**PP_4836 (Copper chaperone PCu(A)C), Pseudomonas putida**

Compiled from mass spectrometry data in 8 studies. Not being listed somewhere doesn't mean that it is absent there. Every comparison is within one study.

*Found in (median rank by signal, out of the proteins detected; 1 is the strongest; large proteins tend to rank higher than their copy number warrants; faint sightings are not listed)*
• cultured cells: #1100 of 2400 (6 studies, 380 to 1700)

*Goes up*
• engineered Pseudomonas putida KT2440 strain 2162 cells; fleQ deletion vs parent strain: 2.9-fold (n=4)
• engineered Pseudomonas putida KT2440 strain 2162 cells; gacA deletion vs parent strain: 13-fold (n=4)
• Pseudomonas putida KT2440 engineered strain 2595; 24 h vs 8 h in deepwell plates: 7.7-fold (n=3)
• Pseudomonas putida KT2440 engineered strain 2595; 48 h vs 8 h in deepwell plates: 2.5-fold (n=3)
• Pseudomonas putida KT2440 engineered strain 2595; 24 h vs 8 h in tubes: 17-fold (n=3)
• Pseudomonas putida KT2440 engineered strain 2595; 48 h vs 8 h in tubes: 6.5-fold (n=3)

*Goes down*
• engineered Pseudomonas putida KT2440 strain grown in M9 minimal medium; p-coumarate added to D-alanine and L-malate vs D-alanine and L-malate alone: 1.8-fold (n=3)
• Pseudomonas putida KT2440 cells; 0.5 uM PQQ vs DMSO, start-phase culture: 1.9-fold (n=4)
• Pseudomonas putida KT2440 cells; 50 uM PQQ vs DMSO, start-phase culture: 2.7-fold (n=4)